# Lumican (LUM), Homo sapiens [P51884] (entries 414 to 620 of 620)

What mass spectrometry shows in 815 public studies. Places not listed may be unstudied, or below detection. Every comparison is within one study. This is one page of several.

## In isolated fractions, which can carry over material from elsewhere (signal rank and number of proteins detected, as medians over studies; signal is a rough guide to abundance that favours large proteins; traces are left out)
- glomerulus, extracellular matrix-enriched fraction  no. 190 of 1100 (1 study)
- cerebrospinal fluid, extracellular vesicles  no. 220 of 1300 (1 study)
- JEG-3 cells, extracellular vesicles  no. 260 of 1600 (1 study)
- cerebrospinal fluid, bead-enriched fraction  no. 200 of 880 (1 study)
- retina, lysis buffer extract  no. 450 of 4400 (1 study)
- T-47D cells, extracellular vesicles  no. 180 of 690 (1 study)
- MDA-MB-231 cells, culture medium  no. 350 of 2500 (2 studies, 150 to 560)
- wound fluid, peptide fraction (<30 kDa filtrate)  no. 230 of 840 (1 study)
- iPSC-derived astrocytes, culture medium  no. 450 of 3100 (1 study)
- cardiac progenitor cells, extracellular vesicles  no. 270 of 1100 (1 study)
- metastatic melanoma tissue, extracellular vesicles  no. 670 of 6000 (1 study)
- aortic valve, extracellular vesicles  no. 260 of 900 (1 study)
- A549 cells, late endosomes (Homo sapiens with Influenza A virus)  no. 760 of 7200 (1 study)
- Huh7 cells, culture medium  no. 350 of 1400 (1 study)
- circulating angiogenic cells, culture medium  no. 310 of 1100 (1 study)
- fibroblasts, organelles  no. 770 of 6700 (1 study)
- WI-26 fibroblasts, culture medium  no. 440 of 2000 (1 study)
- SW480 cells, culture medium  no. 720 of 5100 (1 study)
- colorectal cancer cell lines, culture medium  no. 720 of 4100 (1 study)
- HEK293 cells, culture medium  no. 570 of 2500 (1 study)
- lung cancer cell lines, culture medium  no. 730 of 4100 (1 study)
- HEK293T cells, culture medium  no. 450 of 1600 (1 study)
- glioblastoma cells, mitochondria-associated membranes  no. 1000 of 7500 (1 study)
- HPDE cells, culture medium  no. 510 of 2000 (1 study)
- stomach, ultrafiltrate below 10 kDa  no. 480 of 1700 (1 study)
- liver, RIPA-soluble fraction  no. 570 of 2200 (1 study)
- retina, RIPA buffer extract  no. 830 of 4600 (1 study)
- fibroblasts, organelles (Homo sapiens with Murine respirovirus)  no. 1000 of 6700 (1 study)
- platelets, secretome  no. 560 of 1900 (1 study)
- hippocampus, lysis buffer extract  no. 850 of 4300 (1 study)
- pancreatic cancer cell lines, culture medium  no. 900 of 4100 (1 study)
- iPSC-derived cardiac fibroblast matrix, decellularized extracellular matrix  no. 1300 of 5700 (1 study)
- fibroblasts, nucleus  no. 1400 of 6600 (1 study)
- Jurkat cells, extracellular vesicles  no. 1000 of 3600 (1 study)
- vascular smooth muscle cells, extracellular vesicles  no. 1100 of 3900 (1 study)
- hippocampus, RIPA buffer extract  no. 1200 of 4200 (1 study)
- NLF cells, plasma membrane  no. 1300 of 4300 (1 study)
- fibroblasts, nucleus (Homo sapiens with Murine respirovirus)  no. 1600 of 6600 (1 study)
- cerebral cortex, microvessels  no. 1600 of 6100 (1 study)
- A549 cells, early endosomes (Homo sapiens with Influenza A virus)  no. 2200 of 7400 (1 study)

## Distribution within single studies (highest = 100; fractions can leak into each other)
- autonomic ganglia cancer cell lines 100, stomach cancer cell lines 8, bone cancer cell lines 5, skin cancer cell lines 5, down to pleura cancer cell lines 2
- MDA-MB-157 cells 100, SUM149PT cells 15, BT-20 cells 12, HCC38 cells 11, down to MCF7 cells 7
- foreskin fibroblasts 100, embryoid bodies 11, induced pluripotent stem cells 8
- foreskin fibroblasts 100, embryoid bodies 50, embryonic stem cells 31
- embryoid bodies 100, foreskin fibroblasts 28, embryonic stem cells 22
- adipose-derived mesenchymal stromal cells culture medium 100, dermal fibroblasts culture medium 78, adipose-derived mesenchymal stromal cells extracellular vesicles 4, dermal fibroblasts extracellular vesicles 3
- fibroblastic foci 100, mature scar 96, lung alveoli 30
- skull 100, vertebra 46, pelvis 35
- white adipose tissue 100, stromal vascular fraction 3, adipocytes 1
- SNU-182 cells 100, SNU-387 cells 81, PH5CH hepatocytes 57, HuH-1 cells 37, down to PLC/PRF/5 cells 4
- cancer-associated fibroblasts culture medium 100, colorectal cancer cell lines culture medium 10, lung cancer cell lines culture medium 10, pancreatic cancer cell lines culture medium 9
- SNU-182 cells 100, PH5CM-LTb1 cells 89, SNU-387 cells 80, PH5CH cells 57, down to PLC/PRF/5 cells 4
- GIN8 cells membranes 100, GIN28 cells membranes 47
- gastric tumor stroma 100, gastric tumor tissue immune cells 28, gastric tumor tissue 7
- fractions of aorta: anion exchange early peak 100, anion exchange late peak 98, whole extract 11
- fractions of aorta: anion exchange late peak 100, whole extract 8, heparin cation exchange peak 2
- fractions of MDA-MB-231 cells: large extracellular vesicles 100, small extracellular vesicles 88, motile vesicles 5, blebbisomes 3

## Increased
- 6 Gy irradiation (48 h) vs untreated, in PBRM1 knockout cells [human 1BR3-hTERT immortalized fibroblasts]: 2.5× (n=2)
- osteogenic induction for 14 days vs growth medium (day 0), mock control cells [human ASC/TERT1 adipose-derived mesenchymal stem cells carrying an empty vector]: 3.2× (n=3)
- MIS-C fully recovered vs MIS-C acute stage [blood plasma of children]: 2× (n=8)
- 4 months after COVID-19 vs acute phase [serum from human adults depleted of abundant proteins]: 3.3× (n=16)
- 3 months postpartum vs third trimester of pregnancy [serum from mothers in a mother-infant cohort]: 1.7× (n=22)
- hESC-macrophage engraftment vs no macrophages, day 14 [engineered cardiac microtissues from human embryonic stem cell-derived cardiomyocytes and fibroblasts]: 1.9× (n=9)
- 0.1% blood spike-in vs no blood [cerebrospinal fluid from human donors]: 1.7× (n=4)
- differentiated cells vs stem cells [differentiated epithelial cells of human colon organoids grown in vitro vs stem cells of human colon organoids grown in vitro]: 1.9× (n=3)
- colorectal cancer vs adenoma [colorectal carcinoma tissue vs colorectal adenoma tissue]: 2.3× (n=30)
- embryoid bodies vs iPSCs [embryoid bodies differentiated from human hi12 iPSCs vs human hi12 induced pluripotent stem cells]: 1.4× (n=3)
- embryoid body differentiation vs undifferentiated stem cells [embryoid bodies differentiated from human H9 embryonic stem cells vs human H9 embryonic stem cells]: 1.6× (n=3)
- embryoid body differentiation vs undifferentiated stem cells [embryoid bodies differentiated from human HS980 embryonic stem cells vs human HS980 embryonic stem cells]: 4× (n=3)
- Barrett's esophagus vs normal esophagus [esophageal biopsies from humans]: 5× (n=5)
- 1 uM niclosamide vs DMSO [human foreskin fibroblasts (HFF)]: 2.7× (n=3, technical repeats)
- 10 uM niclosamide vs DMSO [human foreskin fibroblasts (HFF)]: 3.4× (n=3, technical repeats)
- MG132 (from 2 h after infection) vs no MG132, in vaccinia virus infection at 12 h [human HFFF-TERT fibroblasts]: 1.9× (n=3)
- CD44 siRNA knockdown vs control [human Hs578T breast cancer cells]: 1.4× (n=3)
- 10 mM FAC with copper vs untreated [human Huh7 hepatoma cells]: 1.6× (n=4)
- replicative senescent vs proliferative [NP-40-soluble fraction of human IMR90 lung fibroblasts]: 1.5× (n=4)
- replicative senescent vs proliferative, both ATP-supplemented [NP-40-soluble fraction of human IMR90 lung fibroblasts]: 1.5× (n=4)
- serum starvation (0.01% FBS, 1 day) vs complete medium [proliferative early-passage human IMR90 lung fibroblasts]: 2.1× (n=3)
- hydrogen peroxide (2 h, lysed 24 h later) vs untreated [proliferative early-passage human IMR90 lung fibroblasts]: 2.6× (n=3)
- replicative senescent vs proliferative cells [human IMR90 lung fibroblasts]: 1.6× (n=4)
- replicative senescence vs proliferative cells [human IMR90 lung fibroblasts]: 1.8× (n=4)
- replicative senescence vs proliferative [human IMR90 lung fibroblasts]: 2× (n=4)
- replicative senescence vs proliferative, both treated with 8 uM Bortezomib for 4 h [human IMR90 lung fibroblasts]: 1.9× (n=4)
- pitavastatin (24 h) vs DMSO, in LacZ-expressing cells [chronically BRAF-inhibitor adapted human K029A melanoma cells]: 2.3× (n=3)
- day 34 vs day 22 of differentiation [kidney organoids differentiated from human induced pluripotent stem cells]: 16× (n=3)
- severe alcohol-related hepatitis vs healthy liver [RIPA-soluble protein fraction of human liver tissue]: 3.8× (n=11)
- alcohol-related cirrhosis vs healthy liver [RIPA-soluble protein fraction of human liver tissue]: 2.7× (n=11)
- severe alcohol-related hepatitis vs healthy liver [RIPA-insoluble protein fraction of human liver tissue]: 3.8× (n=11)
- WEHI-092 (6 h) vs DMSO [human MDA-MB-231 breast cancer cells]: 1.7× (n=5)
- doxycycline-induced CDS2 knockout vs DMSO vehicle [human MP41 uveal melanoma cells expressing Cas9 with a doxycycline-inducible CDS2 sgRNA]: 1.5× (n=3)
- TGFb1 (20 ng/ml, 5 h) vs untreated, both with control siRNA [conditioned medium of immortalized Duchenne muscular dystrophy human myotubes]: 2.9× (n=3)
- TGFb1 (20 ng/ml, 5 h) vs untreated, both with SETDB1 knockdown [conditioned medium of immortalized Duchenne muscular dystrophy human myotubes]: 2.1× (n=3)
- compound T (48 h) vs DMSO [human NCI-H660 cells]: 1.6× (n=3)
- BCL2 inhibitor (72 h) vs DMSO [human high-grade serous ovarian cancer cells]: 2.4× (n=3)
- pancreatic ductal adenocarcinoma vs normal [formalin-fixed paraffin-embedded pancreas tissue from people]: 4.3× (n=9)
- HFrEF with right ventricular dysfunction vs non-failing donor hearts [right ventricular myocardium of human hearts]: 1.7× (n=10)
- BCH-HSP-C01 vs DMSO vehicle, in AP4B1 knockout cells [retinoic acid-differentiated human SH-SY5Y neuroblastoma cells]: quantified only in KO C01 (n=6)
- EZH2 inhibitor vs DMSO [human SU-DHL-6 diffuse large B cell lymphoma cells]: 1.7× (n=4)
- DOT1L inhibitor plus EZH2 inhibitor vs DMSO [human SU-DHL-6 diffuse large B cell lymphoma cells]: 1.5× (n=4)
- hypoxia vs normoxia, both at pH 6.4 [human SW1222 colorectal cancer cells]: 1.6× (n=3)
- tRNALeu(TAA) transfection vs no tRNA, both with 100 nM camptothecin [human TOV-112D ovarian cancer cells treated with transfection reagent]: 1.7× (n=3)
- recipients 4 weeks after transplantation vs donors before transplantation [urine of people in living kidney transplantation]: 2.7× (n=23)
- recipients 1 year after transplantation vs donors before transplantation [urine of people in living kidney transplantation]: 4.5× (n=4)
- osteoblastic vs osteolytic prostate cancer bone metastasis [decalcified lumbar vertebral cancellous bone from human cadavers]: 1.7× (n=14)

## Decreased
- gefitinib (48 h) vs untreated, both with BCL6 siRNA [human A431 epidermoid carcinoma cells]: 1.8× (n=3)
- adrenocortical tumour vs normal adrenal tissue [adrenal gland tissue from children]: 4.5× (n=32)
- about 31-33 weeks vs about 20 weeks of gestation [albumin-depleted amniotic fluid from pregnant women]: 1.5× (n=7)
- Crohn's disease affected area vs control [ascending colon biopsies from pediatric patients]: 1.6× (n=32)
- SARS-CoV-2 infection vs mock [primary human brain astrocytes cultured from healthy cortical tissue]: 2.5× (n=3)
- HIV-1 and SARS-CoV-2 co-infection vs mock [primary human brain astrocytes cultured from healthy cortical tissue]: 3× (n=3)
- MIS-C acute stage vs febrile viral infection [blood plasma of children]: 1.7× (n=16)
- 7 days storage vs immediate processing, citrate tube [large extracellular vesicles isolated from blood plasma of healthy adults]: quantified only in Citrate 0 d (n=3)
- COVID-19 patients vs healthy controls [high-abundance-protein-depleted serum from adult humans]: 1.7× (n=7)
- activated TB vs controls [serum extracellular vesicles from healthy adult volunteers in a TB risk study]: 1.5× (n=16)
- prevalent TB vs controls [serum extracellular vesicles from healthy adult volunteers in a TB risk study]: 1.5× (n=16)
- prevalent tuberculosis vs controls [extracellular vesicles isolated from human serum]: 1.5× (n=16)
- tuberculosis at diagnosis vs controls [extracellular vesicles isolated from human serum]: 1.5× (n=16)
- ventilator-associated pneumonia vs healthy controls [serum from human adults]: 1.8× (n=4)
- CHIR99021 vs untreated [concentrated conditioned medium of human bone marrow-derived multipotent stromal cells cultured in serum-free medium]: 1.6× (n=4)
- CHIR99021 plus IFN-gamma vs untreated [concentrated conditioned medium of human bone marrow-derived multipotent stromal cells cultured in serum-free medium]: 1.8× (n=4)
- triple-negative breast tumor vs matched adjacent non-tumor tissue [surgically resected breast tissue from patients with triple-negative breast cancer]: 2.6× (n=9)
- ulipristal acetate (12 weeks) vs before treatment [laser-capture microdissected lobular epithelium and peri-lobular stroma from breast tissue of premenopausal women]: 2.1× (n=4)
- complicated lesion vs atheromatous plaque [human carotid artery tissue]: 6.1× (n=5)
- ECE2 knockout vs control [culture medium conditioned by human iPSC-derived cerebral organoids]: 4.2× (n=6)
- colon tumour vs non-tumour mucosa [extracellular vesicles isolated from the interstitium of human colon tissue]: 3.5× (n=10)
- primary colorectal cancer tumour vs normal colon tissue [formalin-fixed paraffin-embedded tissue from colorectal cancer patients]: 2.2× (n=16)
- primary colorectal carcinoma vs normal adjacent mucosa [colon tissue of patients with metastatic colorectal cancer]: 6.6× (n=4)
- colorectal cancer tumor vs adjacent normal tissue [colon tissue from colorectal cancer patients]: 6.2× (n=45)
- colorectal adenocarcinoma vs matched benign colonic mucosa [colorectal adenocarcinoma tissue of colorectal cancer patients vs colonic mucosa of colorectal cancer patients]: 3.6× (n=15)
- DTT vs untreated [human dermal fibroblasts]: 1.9× (n=3)
- rosiglitazone vs solvent control [adipocytes differentiated in culture from stromal vascular fraction cells of human subcutaneous adipose tissue]: 3× (n=7)
- HSV-1 RF (3 h) vs mock [cytoplasmic fraction of primary human foreskin fibroblasts]: 2.9× (n=3)
- gefitinib-resistant HCC827/GR vs parental HCC827 [human HCC827 lung adenocarcinoma cells]: 1.7× (n=3)
- TGFB1 (10 ng/mL, 48 h) vs untreated [human HCCLM3 hepatocellular carcinoma cells]: 3.6× (n=3)
- 10 µM tebufenpyrad vs DMSO solvent control, 24 h [culture medium of differentiated human HepaRG cells]: 3.8× (n=3)
- HCMV infection (48 h) vs mock, in wild-type cells [human HFF-1 foreskin fibroblasts]: 2.3× (n=4)
- HCMV infection (72 h) vs mock, in wild-type cells [human HFF-1 foreskin fibroblasts]: 2.8× (n=4)
- HCMV infection (48 h) vs mock, in ZAP knockout cells [human HFF-1 foreskin fibroblasts]: 1.9× (n=4)
- HCMV infection (72 h) vs mock, in ZAP knockout cells [human HFF-1 foreskin fibroblasts]: 3.5× (n=4)
- vaccinia virus 8 h vs 18 h mock [human HFFF-TERT fibroblasts]: 1.8× (n=3)
- vaccinia virus 12 h vs 18 h mock [human HFFF-TERT fibroblasts]: 2.6× (n=3)
- vaccinia virus 18 h vs 18 h mock [human HFFF-TERT fibroblasts]: 3.2× (n=3)
- MVA infection (2 h) vs mock-infected [human HFFF-TERT telomerase-immortalised foreskin fibroblasts]: 1.7× (n=2)
- MVA infection (4 h) vs mock-infected [human HFFF-TERT telomerase-immortalised foreskin fibroblasts]: 3.2× (n=2)
- MVA infection (8 h) vs mock-infected [human HFFF-TERT telomerase-immortalised foreskin fibroblasts]: 4.7× (n=2)
- MVA infection (12 h) vs mock-infected [human HFFF-TERT telomerase-immortalised foreskin fibroblasts]: 5.3× (n=2); this study has 2 more such comparisons
- ADAM15 siRNA knockdown vs non-targeting control siRNA [serum-free conditioned medium of human HTB94 chondrosarcoma cells]: 1.6× (n=3)
- 5 uM alpha-amanitin (24 h) vs DMSO control [secretome (conditioned medium) of human Huh-7 cells]: 2.7× (n=2)
- Inflachromene (5 days) vs untreated [proliferative early-passage human IMR90 lung fibroblasts]: 8.1× (n=3)
- Ngn2-induced neurons (18 days) vs hiPSCs [human hiPSC-derived Ngn2-induced neurons vs human hiPSCs]: 3.1× (n=2)
- iPSC 201B7 vs parental dermal fibroblasts [human induced pluripotent stem cells 201B7 vs human dermal fibroblasts HDF1388 in culture]: quantified only in Fibroblasts (n=3)
- erdafitinib-resistant vs parental [human JMSU1 bladder cancer cells]: 4.3× (n=3)
- hypoxia (1% O2, 48 h) then 5-day normoxic recovery vs normoxia at day 25 [iPSC-derived kidney organoids at day 25 of differentiation]: 1.6× (n=4)
- TGF-β for 48 h (samples labelled tgfb_1ug) vs untreated [primary human kidney proximal tubular epithelial cells (hTECs) expanded in culture]: 1.6× (n=3)
- TGF-β for 48 h (samples labelled tgfb_2ug) vs untreated [primary human kidney proximal tubular epithelial cells (hTECs) expanded in culture]: 1.6× (n=3)
- hepatocellular carcinoma vs intrahepatic cholangiocarcinoma on normal liver [fresh-frozen tumour tissue from patients with liver or bile duct cancers]: 8.7× (n=6)
- hepatocellular carcinoma tumor vs adjacent non-tumorous liver [immune cell-depleted cell pellets (tumor, hepatocyte and stromal cells) from liver tissue of patients with hepatocellular carcinoma]: 3.9× (n=29)
- lung adenocarcinoma vs matched adjacent normal lung [surgically resected lung tissue from lung adenocarcinoma patients]: 6.2× (n=22)
- large cell neuroendocrine carcinoma vs adenocarcinoma [early-stage non-small cell lung cancer tumours]: 1.4× (n=10)
- palbociclib (7 days) vs DMSO [serum-free culture medium of human MDA-MB-231 breast cancer cells]: 1.7× (n=3)
- rosiglitazone vs DMSO (4 days) [in vitro differentiated human SGBS adipocytes]: 1.9× (n=4)
- 10 µM TBBPS vs DMSO (4 days) [in vitro differentiated human SGBS adipocytes]: 1.6× (n=4)
- rosiglitazone vs DMSO (8 days) [in vitro differentiated human SGBS adipocytes]: 2.6× (n=3)
- 10 µM TBBPS vs DMSO (8 days) [in vitro differentiated human SGBS adipocytes]: 1.9× (n=4)
- differentiation for 10 days vs undifferentiated, wild type [human SH-SY5Y neuroblastoma cells]: 3.2× (n=3)
- psoriatic lesional skin vs healthy skin [skin biopsies of human volunteers and psoriasis patients]: 2.3× (n=5)
- lesional vs normally looking skin of psoriasis patients [skin biopsies of human volunteers and psoriasis patients]: 2.6× (n=5)
- 2 days after wounding vs 1 day after wounding [full-thickness skin biopsies from leg wounds of healthy older adults]: 1.8× (n=14)
- 7 days after wounding vs 1 day after wounding [full-thickness skin biopsies from leg wounds of healthy older adults]: 2.5× (n=14)
- VZV infection (48 h) vs uninfected [human SK-N-BE2 neuroblastoma cells]: 1.8× (n=12)
- MPP8 knockout vs non-targeting control [human SK-N-BE2 neuroblastoma cells expressing Cas9]: quantified only in NTC control (n=3)
- periprosthetic joint infection vs non-infectious arthroplasty failure [sonicate fluid from arthroplasty components removed at revision surgery from people]: 2.9× (n=24)

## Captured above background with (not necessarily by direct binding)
- OxPAPC liposome pull-down vs PAPC liposome pull-down, CHAPS eluate [streptavidin-bead pull-downs from pooled human blood plasma]: 2.3× (n=3)
- 3D spheres enriched for cancer stem cells vs adherent 2D culture [primary high-grade serous ovarian cancer cells derived from patient ascites and cultured ex vivo]: 1.8× (n=10)

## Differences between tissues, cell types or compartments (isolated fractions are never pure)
- late vs early endosomes, infected without amphotericin B [Homo sapiens A549 cells]: 2.7× higher (n=3)
- primary adipocytes vs stromal vascular fraction [Homo sapiens]: 5× lower (n=7)
- anion exchange late peak vs protein extract [guanidine-HCl extracts of thoracic aortic aneurysm tissue from patients]: 8.4× higher (n=3)
- anion exchange early peak vs protein extract [guanidine-HCl extracts of thoracic aortic aneurysm tissue from patients]: 9.4× higher (n=3)
- heparin cation exchange peak vs protein extract [guanidine-HCl extracts of thoracic aortic aneurysm tissue from patients]: 5.2× lower (n=4)
- EV-rich SEC fraction vs bulk protein SEC fraction [Homo sapiens ascites]: 16× lower (n=12)
- extracellular vesicles vs neat plasma [Homo sapiens blood plasma]: 3.1× lower (n=2, technical repeats)
- CAF secretome vs colorectal cancer cell secretome [Homo sapiens culture medium]: 6.2× higher (n=9)
- P3 vs P2 subpopulation [small extracellular vesicles from human cardiac progenitor cell cultures, SEC-separated]: 3.5× higher (n=4)
- isolated cerebral vessels vs bulk cortical tissue [cortical brain tissue of healthy adult humans]: 6.7× higher (n=4)
- extracellular vesicles vs input CSF [Homo sapiens cerebrospinal fluid]: 2.3× lower (n=2, technical repeats)
- dermal interstitial fluid vs blood plasma [Homo sapiens]: 3.1× higher (n=5)
- embryonic stem cells vs foreskin fibroblasts [Homo sapiens]: quantified only in Fibroblasts (n=3)
- FOXJ1-positive vs FOXJ1-negative epithelium [laser-microdissected epithelial cells from human fallopian tube lesions and high-grade serous carcinoma]: 1.8× lower (n=25)
- fibroblastic focus vs adjacent alveoli [Homo sapiens]: 3.3× higher (n=6)
- fibroblastic foci vs IPF alveoli [laser-capture microdissected formalin-fixed lung tissue from humans]: 4.7× higher (n=12)
- fibroblasts vs iPSCs [Homo sapiens]: 13× higher (n=3)
- foreskin fibroblasts vs H9 embryonic stem cells [Homo sapiens]: 3.2× higher (n=3)
- tumor cell regions vs cancer-associated fibroblast regions [Homo sapiens]: 14× lower (n=3)
- HepG2 cells vs PH5CH hepatocytes [Homo sapiens]: 6.7× lower (n=3)
- HLE cells vs PH5CH hepatocytes [Homo sapiens]: 4.5× lower (n=3)
- inner foreskin vs outer foreskin [Homo sapiens]: 1.7× lower (n=26)
- blood vessels vs alveoli [laser-microdissected formalin-fixed paraffin-embedded lung sections from people with idiopathic pulmonary fibrosis]: 4.4× higher (n=3)
- MoVes vs small EVs [extracellular vesicles from human MDA-MB-231 breast cancer cells]: 17× lower (n=3)
- extracellular vesicle fraction vs soluble factor fraction [serum-free conditioned medium of human MRC5 lung fibroblasts]: 6.1× lower (n=5)
- islets vs exocrine tissue, non-pregnant [Homo sapiens]: 1.8× lower (n=6)
- stroma vs tumor epithelium [Homo sapiens]: 13× higher (n=15)
- PC3 vs 22RV1 cells, both vehicle controls in full medium [Homo sapiens]: 3.6× lower (n=2)
- skull vs pelvis [Homo sapiens]: 2.8× higher (n=15)
- skull vs vertebra [Homo sapiens]: 2.2× higher (n=15)
- tumor cell compartment vs stroma compartment, primary tumor [Homo sapiens]: 9.1× lower (n=12)
- synovial fluid vs blood plasma [Homo sapiens]: 2.3× higher (n=9)
- whole adipose tissue vs stromal vascular fraction [Homo sapiens]: 31× higher (n=7)